HNRNPK (Heterogeneous nuclear ribonucleoprotein K) in Macaca mulatta [F6VJH6]

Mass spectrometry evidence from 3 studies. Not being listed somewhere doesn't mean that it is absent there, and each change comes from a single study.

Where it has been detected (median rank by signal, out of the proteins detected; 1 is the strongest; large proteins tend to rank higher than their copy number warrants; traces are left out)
  thymus  no. 35 of 6800 (1 study)
  ovary  no. 35 of 4400 (1 study)
  pituitary gland  no. 67 of 7200 (1 study)
  spleen  no. 67 of 6400 (1 study)
  fallopian tube  no. 71 of 6400 (1 study)
  adrenal gland  no. 91 of 7100 (1 study)
  pancreas  no. 98 of 5300 (1 study)
  ileocecum  no. 99 of 5300 (1 study)
  uterus  no. 100 of 4800 (1 study)
  cecum  no. 120 of 6500 (1 study)
  lung  no. 130 of 6200 (1 study)
  thyroid gland  no. 120 of 5000 (1 study)
  skin of back  no. 130 of 5300 (1 study)
  duodenum  no. 150 of 5900 (1 study)
  stomach  no. 180 of 6600 (1 study)
  facial skin  no. 130 of 3400 (1 study)
  supramarginal gyrus  no. 190 of 6200 (1 study)
  superior temporal gyrus  no. 210 of 6000 (1 study)
  carotid artery  no. 210 of 4500 (1 study)
  aortic arch  no. 220 of 4800 (1 study)
  frontal pole  no. 260 of 6000 (1 study)
  hippocampus  no. 260 of 5800 (1 study)
  kidney  no. 320 of 5900 (1 study)
  liver  no. 320 of 4900 (1 study)
  femoral artery  no. 300 of 3500 (1 study)
  hypothalamus  no. 390 of 6100 (1 study)
  femoral vein  no. 300 of 3300 (1 study)
  primary visual cortex  no. 220 of 1200 (1 study)
  heart  no. 380 of 3300 (1 study)
  dorsolateral prefrontal cortex  no. 250 of 1100 (1 study)
  entorhinal cortex  no. 320 of 1300 (1 study)
  skeletal muscle  no. 550 of 2000 (1 study)

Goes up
  albumin-depleted amniotic fluid from pregnant rhesus macaques | gestation day 110 vs day 85 | 2.1-fold (n=7)
  albumin-depleted amniotic fluid from pregnant rhesus macaques | gestation day 135 vs day 85 | 2.4-fold (n=7)